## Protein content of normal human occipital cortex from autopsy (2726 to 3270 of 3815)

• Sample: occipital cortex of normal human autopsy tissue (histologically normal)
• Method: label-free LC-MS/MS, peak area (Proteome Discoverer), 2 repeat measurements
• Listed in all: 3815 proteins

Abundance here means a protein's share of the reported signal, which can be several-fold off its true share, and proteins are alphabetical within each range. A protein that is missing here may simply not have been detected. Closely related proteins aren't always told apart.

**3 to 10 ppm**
• ABCE1 [P61221]
• ABHD16A [O95870]
• ACAD9 [Q9H845]
• ACIN1 [Q9UKV3]
• ACOT8 [O14734]
• ACOX3 [O15254]
• ACP2 [P11117]
• ADAR [P55265]
• ADGRB2 [O60241]
• ADGRG1 [Q9Y653]
• ADGRL1 [O94910]
• ADSS1 [Q8N142]
• AFDN [P55196]
• AGAP1 [Q9UPQ3]
• AGAP2 [Q99490]
• AGO2 [Q9UKV8]
• AGO3 [Q9H9G7]
• AGO4 [Q9HCK5]
• AIF1L [Q9BQI0]
• AK2 [P54819]
• AKAP8L [Q9ULX6]
• AKR1C4 [P17516]
• AKR1D1 [P51857]
• AKT2 [P31751]
• ALKBH5 [Q6P6C2]
• API5 [Q9BZZ5]
• ARF6 [P62330]
• ARFGAP2 [Q8N6H7]
• ARFGEF1 [Q9Y6D6]
• ARHGAP21 [Q5T5U3]
• ARHGAP39 [Q9C0H5]
• ARHGEF12 [Q9NZN5]
• ARMC1 [Q9NVT9]
• ARMH3 [Q5T2E6]
• ARSA [P15289]
• ASAP2 [O43150]
• ASPSCR1 [Q9BZE9]
• ATL3 [Q6DD88]
• ATP6V1G1 [O75348]
• ATP6V1G2 [O95670]
• ATP9A [O75110]
• AVL9 [Q8NBF6]
• BABAM1 [Q9NWV8]
• BAG3 [O95817]
• BAG5 [Q9UL15]
• BANF1 [O75531]
• BBOX1 [O75936]
• BMPR2 [Q13873]
• BTN2A1 [Q7KYR7]
• BUB3 [O43684]
• C12orf57 [Q99622]
• C17orf75 [Q9HAS0]
• C19orf12 [Q9NSK7]
• C1orf198 [Q9H425]
• C2CD2 [Q9Y426]
• CABP1 [Q9NZU7]
• CACNA1E [Q15878]
• CACNG3 [O60359]
• CACNG8 [Q8WXS5]
• CAMSAP2 [Q08AD1]
• CAPRIN1 [Q14444]
• CAPS [Q13938]
• CARMIL2 [Q6F5E8]
• CARS2 [Q9HA77]
• CASTOR2 [A6NHX0]
• CAVIN2 [O95810]
• CBL [P22681]
• CBR4 [Q8N4T8]
• CCDC127 [Q96BQ5]
• CCDC177 [Q9NQR7]
• CCDC43 [Q96MW1]
• CCDC90B [Q9GZT6]
• CCDC92 [Q53HC0]
• CCM2 [Q9BSQ5]
• CCNYL1 [Q8N7R7]
• CDH20 [Q9HBT6]
• CEP170 [Q5SW79]
• CEP290 [O15078]
• CEP41 [Q9BYV8]
• CHDH [Q8NE62]
• CHERP [Q8IWX8]
• CHKB [Q9Y259]
• CHMP2A [O43633]
• CHMP7 [Q8WUX9]
• CIAO2B [Q9Y3D0]
• CIAPIN1 [Q6FI81]
• CLCN3 [P51790]
• CLPB [Q9H078]
• CMC4 [P56277]
• CNNM2 [Q9H8M5]
• CNNM4 [Q6P4Q7]
• CNOT1 [A5YKK6]
• CNPY3 [Q9BT09]
• COL18A1 [P39060]
• COMMD3 [Q9UBI1]
• COMMD5 [Q9GZQ3]
• COPE [O14579]
• COPG2 [Q9UBF2]
• COQ5 [Q5HYK3]
• COQ7 [Q99807]
• CORO7 [P57737]
• CPT2 [P23786]
• CRACDL [Q6NV74]
• CRYZL1 [O95825]
• CSDE1 [O75534]
• CTPS1 [P17812]
• CTSA [P10619]
• CTSZ [Q9UBR2]
• CUL4A [Q13619]
• CWC27 [Q6UX04]
• DAAM2 [Q86T65]
• DAG1 [Q14118]
• DAGLA [Q9Y4D2]
• DBNL [Q9UJU6]
• DDI2 [Q5TDH0]
• DDRGK1 [Q96HY6]
• DFFA [O00273]
• DHRS11 [Q6UWP2]
• DHX30 [Q7L2E3]
• DLGAP1 [O14490]
• DNAJB11 [Q9UBS4]
• DNPEP [Q9ULA0]
• DOCK3 [Q8IZD9]
• DOHH [Q9BU89]
• DPM1 [O60762]
• DPP3 [Q9NY33]
• DPP6 [P42658]
• DPP9 [Q86TI2]
• DRG2 [P55039]
• DTYMK [P23919]
• DYRK1A [Q13627]
• DYRK1B [Q9Y463]
• EARS2 [Q5JPH6]
• ECI2 [O75521]
• ECPAS [Q5VYK3]
• EFNB2 [P52799]
• EIF2B5 [Q13144]
• EIF2S2 [P20042]
• EIF3E [P60228]
• EIF3H [O15372]
• EIF3I [Q13347]
• EIF3L [Q9Y262]
• EIF4B [P23588]
• EIF4E [P06730]
• EIF4G1 [Q04637]
• ELMO1 [Q92556]
• ELMOD1 [Q8N336]
• ELP1 [O95163]
• EML1 [O00423]
• ENPP4 [Q9Y6X5]
• ENPP7 [Q6UWV6]
• ENSA [O43768]
• ENTPD2 [Q9Y5L3]
• ENTPD3 [O75355]
• EPS15 [P42566]
• ERBIN [Q96RT1]
• ERC1 [Q8IUD2]
• ERMP1 [Q7Z2K6]
• EVL [Q9UI08]
• EXD2 [Q9NVH0]
• EXOC6B [Q9Y2D4]
• EXOC8 [Q8IYI6]
• F2 [P00734]
• F8A1 [P23610]
• FAAH [O00519]
• FAF1 [Q9UNN5]
• FAIM2 [Q9BWQ8]
• FAM120A [Q9NZB2]
• FAM131B [Q86XD5]
• FAM177A1 [Q8N128]
• FAM98A [Q8NCA5]
• FBXO3 [Q9UK99]
• FER1L4 [A9Z1Z3]
• FHIT [P49789]
• FMNL1 [O95466]
• FN3KRP [Q9HA64]
• FNDC1 [Q4ZHG4]
• FNTA [P49354]
• FTL [P02792]
• FUBP3 [Q96I24]
• G3BP1 [Q13283]
• GABRA2 [P47869]
• GABRA3 [P34903]
• GABRA5 [P31644]
• GALC [P54803]
• GAPVD1 [Q14C86]
• GCHFR [P30047]
• GCN1 [Q92616]
• GFRA2 [O00451]
• GFUS [Q13630]
• GGA1 [Q9UJY5]
• GGA3 [Q9NZ52]
• GHDC [Q8N2G8]
• GIMAP8 [Q8ND71]
• GIPC1 [O14908]
• GLIPR2 [Q9H4G4]
• GPC1 [P35052]
• GPC5 [P78333]
• GRM2 [Q14416]
• GRM5 [P41594]
• HACE1 [Q8IYU2]
• HARS2 [P49590]
• HCFC1 [P51610]
• HCN2 [Q9UL51]
• HDDC2 [Q7Z4H3]
• HECTD3 [Q5T447]
• HECTD4 [Q9Y4D8]
• HIKESHI [Q53FT3]
• HIP1R [O75146]
• HMGB2 [P26583]
• HNRNPUL1 [Q9BUJ2]
• HOOK3 [Q86VS8]
• HS1BP3 [Q53T59]
• HSDL1 [Q3SXM5]
• HSPBP1 [Q9NZL4]
• IBA57 [Q5T440]
• ICA1 [Q05084]
• IDE [P14735]
• IDI1 [Q13907]
• IFIT5 [Q13325]
• IGBP1 [P78318]
• IGLON5 [A6NGN9]
• IMPDH2 [P12268]
• INF2 [Q27J81]
• INPP4B [O15327]
• IPO8 [O15397]
• IPO9 [Q96P70]
• ISCA2 [Q86U28]
• ITFG1 [Q8TB96]
• KALRN [O60229]
• KCNC3 [Q14003]
• KCND3 [Q9UK17]
• KCNMA1 [Q12791]
• KCTD1 [Q719H9]
• KCTD8 [Q6ZWB6]
• KPNA2 [P52292]
• KPNA4 [O00629]
• KRT9 [P35527]
• L2HGDH [Q9H9P8]
• LAMB2 [P55268]
• LAMP5 [Q9UJQ1]
• LARP1B [Q659C4]
• LDHAL6B [Q9BYZ2]
• LETMD1 [Q6P1Q0]
• LGI4 [Q8N135]
• LGR5 [O75473]
• LGR6 [Q9HBX8]
• LIMCH1 [Q9UPQ0]
• LIMK1 [P53667]
• LIPA [P38571]
• LMTK2 [Q8IWU2]
• LPCAT4 [Q643R3]
• LRRC20 [Q8TCA0]
• LRRC40 [Q9H9A6]
• LRRTM4 [Q86VH4]
• LSM12 [Q3MHD2]
• LSM14B [Q9BX40]
• LSM7 [Q9UK45]
• LUZP1 [Q86V48]
• LYAR [Q9NX58]
• LYPLA2 [O95372]
• MADD [Q8WXG6]
• MAGI2 [Q86UL8]
• MANF [P55145]
• MAP3K5 [Q99683]
• MAP4K4 [O95819]
• MAP7D1 [Q3KQU3]
• MARCHF5 [Q9NX47]
• MAST3 [O60307]
• MEAK7 [Q6P9B6]
• MEGF8 [Q7Z7M0]
• MEMO1 [Q9Y316]
• MEST [Q5EB52]
• METTL26 [Q96S19]
• MLIP [Q5VWP3]
• MMS19 [Q96T76]
• MOGS [Q13724]
• MON2 [Q7Z3U7]
• MRI1 [Q9BV20]
• MROH1 [Q8NDA8]
• MRPL21 [Q7Z2W9]
• MSRB2 [Q9Y3D2]
• MT-ND4 [P03905]
• MTDH [Q86UE4]
• MTHFD1L [Q6UB35]
• MTSS2 [Q765P7]
• MYG1 [Q9HB07]
• MYO1A [Q9UBC5]
• MYO1B [O43795]
• MYO1E [Q12965]
• NAA10 [P41227]
• NAA15 [Q9BXJ9]
• NAA25 [Q14CX7]
• NAPEPLD [Q6IQ20]
• NARS2 [Q96I59]
• NASP [P49321]
• NAT8L [Q8N9F0]
• NAV3 [Q8IVL0]
• NBAS [A2RRP1]
• NCK2 [O43639]
• NCLN [Q969V3]
• NDUFAF2 [Q8N183]
• NDUFB6 [O95139]
• NECAB2 [Q7Z6G3]
• NEK7 [Q8TDX7]
• NENF [Q9UMX5]
• NES [P48681]
• NGLY1 [Q96IV0]
• NHERF2 [Q15599]
• NHLRC2 [Q8NBF2]
• NLGN1 [Q8N2Q7]
• NOP58 [Q9Y2X3]
• NPC2 [P61916]
• NPEPL1 [Q8NDH3]
• NPTXR [O95502]
• NRIP2 [Q9BQI9]
• NSUN2 [Q08J23]
• NT5DC3 [Q86UY8]
• NT5E [P21589]
• NUCB2 [P80303]
• NUDT16L1 [Q9BRJ7]
• NUDT2 [P50583]
• NUDT9 [Q9BW91]
• NUP155 [O75694]
• NUP210L [Q5VU65]
• NUP35 [Q8NFH5]
• NUP85 [Q9BW27]
• OCIAD1 [Q9NX40]
• OCIAD2 [Q56VL3]
• OCRL [Q01968]
• OPA3 [Q9H6K4]
• OPHN1 [O60890]
• OSBPL11 [Q9BXB4]
• OSBPL2 [Q9H1P3]
• OSBPL6 [Q9BZF3]
• OSBPL9 [Q96SU4]
• PABPC1L2A [Q5JQF8]
• PAIP1 [Q9H074]
• PAK5 [Q9P286]
• PALM2AKAP2 [Q9Y2D5]
• PANK4 [Q9NVE7]
• PCIF1 [Q9H4Z3]
• PCM1 [Q15154]
• PDE1A [P54750]
• PDLIM5 [Q96HC4]
• PDS5B [Q9NTI5]
• PHF5A [Q7RTV0]
• PIK3CA [P42336]
• PIK3R4 [Q99570]
• PIPOX [Q9P0Z9]
• PLCL2 [Q9UPR0]
• PLEKHA1 [Q9HB21]
• PLS1 [Q14651]
• PLXND1 [Q9Y4D7]
• PML [P29590]
• PMPCA [Q10713]
• PMVK [Q15126]
• POFUT1 [Q9H488]
• PPAT [Q06203]
• PPP6R3 [Q5H9R7]
• PREX1 [Q8TCU6]
• PRMT1 [Q99873]
• PRPF8 [Q6P2Q9]
• PSMB10 [P40306]
• PTBP1 [P26599]
• PTGFRN [Q9P2B2]
• PTGR2 [Q8N8N7]
• PTMA [P06454]
• PTPN13 [Q12923]
• PTPRA [P18433]
• PTPRN [Q16849]
• PTPRN2 [Q92932]
• PUF60 [Q9UHX1]
• PYM1 [Q9BRP8]
• PYURF [Q96I23]
• QARS1 [P47897]
• RAB11FIP1 [Q6WKZ4]
• RAB24 [Q969Q5]
• RAB9A [P51151]
• RABGAP1 [Q9Y3P9]
• RALGAPA1 [Q6GYQ0]
• RANBP2 [P49792]
• RANBP9 [Q96S59]
• RASA2 [Q15283]
• RCAN1 [P53805]
• RCC1 [P18754]
• RCN2 [Q14257]
• REEP1 [Q9H902]
• REPS1 [Q96D71]
• REPS2 [Q8NFH8]
• RGN [Q15493]
• RGS12 [O14924]
• RHOT2 [Q8IXI1]
• RIC8A [Q9NPQ8]
• RIMS1 [Q86UR5]
• RIMS3 [Q9UJD0]
• RNF141 [Q8WVD5]
• RPA1 [P27694]
• RPA2 [P15927]
• RPL3L [Q92901]
• RPRD1B [Q9NQG5]
• RPS24 [P62847]
• RPS28 [P62857]
• RPS6KA4 [O75676]
• RPS6KB2 [Q9UBS0]
• RPTOR [Q8N122]
• RRBP1 [Q9P2E9]
• RSU1 [Q15404]
• SAA2 [P0DJI9]
• SAFB [Q15424]
• SAFB2 [Q14151]
• SAT2 [Q96F10]
• SCAF4 [O95104]
• SCAF8 [Q9UPN6]
• SCAMP2 [O15127]
• SCD5 [Q86SK9]
• SCN8A [Q9UQD0]
• SCRN2 [Q96FV2]
• SCYL1 [Q96KG9]
• SDSL [Q96GA7]
• SEC23B [Q15437]
• SEC24A [O95486]
• SEC24B [O95487]
• SEMA7A [O75326]
• SEPHS1 [P49903]
• SERPINH1 [P50454]
• SERPINI1 [Q99574]
• SF1 [Q15637]
• SF3B2 [Q13435]
• SHANK2 [Q9UPX8]
• SHC3 [Q92529]
• SHPK [Q9UHJ6]
• SLC1A6 [P48664]
• SLC25A23 [Q9BV35]
• SLC25A46 [Q96AG3]
• SLC2A13 [Q96QE2]
• SLC4A10 [Q6U841]
• SLC4A8 [Q2Y0W8]
• SLK [Q9H2G2]
• SMAD3 [P84022]
• SMAD5 [Q99717]
• SMIM13 [P0DJ93]
• SMYD5 [Q6GMV2]
• SNAPIN [O95295]
• SORBS2 [O94875]
• SORL1 [Q92673]
• SPG7 [Q9UQ90]
• SPHK2 [Q9NRA0]
• SPRYD4 [Q8WW59]
• SPTBN5 [Q9NRC6]
• SQOR [Q9Y6N5]
• SQSTM1 [Q13501]
• SRP19 [P09132]
• SRP72 [O76094]
• SRPRA [P08240]
• SRRT [Q9BXP5]
• SSRP1 [Q08945]
• STAC2 [Q6ZMT1]
• STAU1 [O95793]
• STIM1 [Q13586]
• STK24 [Q9Y6E0]
• STK26 [Q9P289]
• STK38L [Q9Y2H1]
• STRBP [Q96SI9]
• STRN4 [Q9NRL3]
• STS [P08842]
• STT3A [P46977]
• STUB1 [Q9UNE7]
• STX18 [Q9P2W9]
• STX4 [Q12846]
• STX6 [O43752]
• STXBP5L [Q9Y2K9]
• SUB1 [P53999]
• SYT11 [Q9BT88]
• SYT12 [Q8IV01]
• SYTL2 [Q9HCH5]
• TAGLN2 [P37802]
• TANC2 [Q9HCD6]
• TANGO2 [Q6ICL3]
• TAOK1 [Q7L7X3]
• TAOK3 [Q9H2K8]
• TAP1 [Q03518]
• TATDN1 [Q6P1N9]
• TBC1D13 [Q9NVG8]
• TBCC [Q15814]
• TBCE [Q15813]
• TBK1 [Q9UHD2]
• TCERG1 [O14776]
• TFG [Q92734]
• THTPA [Q9BU02]
• TINAGL1 [Q9GZM7]
• TM9SF2 [Q99805]
• TMED10 [P49755]
• TMED8 [Q6PL24]
• TMEM143 [Q96AN5]
• TMEM30A [Q9NV96]
• TMEM70 [Q9BUB7]
• TMX3 [Q96JJ7]
• TNIK [Q9UKE5]
• TOMM40 [O96008]
• TOP1 [P11387]
• TOP2B [Q02880]
• TP53BP1 [Q12888]
• TRAPPC1 [Q9Y5R8]
• TRAPPC10 [P48553]
• TRAPPC4 [Q9Y296]
• TRIM25 [Q14258]
• TRMT112 [Q9UI30]
• TSC1 [Q92574]
• TSC2 [P49815]
• TTC1 [Q99614]
• TTC9 [Q92623]
• TUBGCP2 [Q9BSJ2]
• TXN2 [Q99757]
• UBAP1 [Q9NZ09]
• UBE2H [P62256]
• UNC79 [Q9P2D8]
• UPF2 [Q9HAU5]
• UQCC1 [Q9NVA1]
• UROD [P06132]
• USP11 [P51784]
• USP15 [Q9Y4E8]
• USP24 [Q9UPU5]
• USP4 [Q13107]
• USP47 [Q96K76]
• UTP20 [O75691]
• UTRN [P46939]
• VAC14 [Q08AM6]
• VASP [P50552]
• VPS13C [Q709C8]
• VPS18 [Q9P253]
• VPS50 [Q96JG6]
• VPS52 [Q8N1B4]
• VPS53 [Q5VIR6]
• VPS8 [Q8N3P4]
• WASF2 [Q9Y6W5]
• WASHC1 [A8K0Z3]
• WDFY1 [Q8IWB7]
• WDR11 [Q9BZH6]
• WDR26 [Q9H7D7]
• WDR54 [Q9H977]
• WIPF2 [Q8TF74]
• WIPF3 [A6NGB9]
• ZC2HC1A [Q96GY0]
• ZER1 [Q7Z7L7]